## Gallus gallus PCM1, Pericentriolar material 1 protein [Q8AV28]

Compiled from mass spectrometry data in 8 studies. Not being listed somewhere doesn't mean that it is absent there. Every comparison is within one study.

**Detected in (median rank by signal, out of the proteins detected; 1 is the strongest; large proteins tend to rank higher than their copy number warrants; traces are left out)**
- bursa of Fabricius (Gallus gallus with Reticuloendotheliosis virus) [no. 1300 of 5600 (1 study)]
- DT40 cells [no. 1800 of 6100 (1 study)]
- chondrogenic micromass culture [no. 2400 of 5900 (1 study)]
- midbrain [no. 2800 of 5800 (1 study)]
- brain [no. 3900 of 6300 (1 study)]

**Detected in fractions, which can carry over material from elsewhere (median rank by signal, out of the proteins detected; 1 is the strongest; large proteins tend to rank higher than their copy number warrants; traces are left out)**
- pectoralis major muscle, sarcoplasmic reticulum [no. 54 of 1700 (1 study)]
- DT40 cells, chromatin [no. 1500 of 5700 (1 study)]

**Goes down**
- day 15 vs day 1 of chondrogenic culture — chondrogenic micromass cultures from chicken embryonic limb bud chondroprogenitor cells — 3.9× (n=3)
- day 6 vs day 1 of chondrogenic culture — chondrogenic micromass cultures from chicken embryonic limb bud chondroprogenitor cells — 5× (n=3)

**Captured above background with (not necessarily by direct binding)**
- anti-GFP pull-down of PCM1-GFP vs IgG control pull-down — pull-downs of centriolar satellites from sucrose gradient fractions of chicken DT40 cells expressing PCM1-GFP — 42000× (n=5)
- anti-GFP pull-down of PCM1-GFP vs IgG control pull-down, in STIL knockout cells — pull-downs of centriolar satellites from sucrose gradient fractions of chicken STIL knockout DT40 cells expressing PCM1-GFP — 62000× (n=4)
- anti-GFP pull-down of PCM1-GFP vs IgG control pull-down, in CEP152 knockout cells — pull-downs of centriolar satellites from sucrose gradient fractions of chicken CEP152 knockout DT40 cells expressing PCM1-GFP — 86000× (n=3)

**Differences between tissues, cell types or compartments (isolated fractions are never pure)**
- migrasomes (collagen) vs cell body — Gallus gallus embryo cells — 1.7× lower (n=3)
- migrasomes (trypsin) vs cell body — Gallus gallus embryo cells — 1.6× lower (n=2)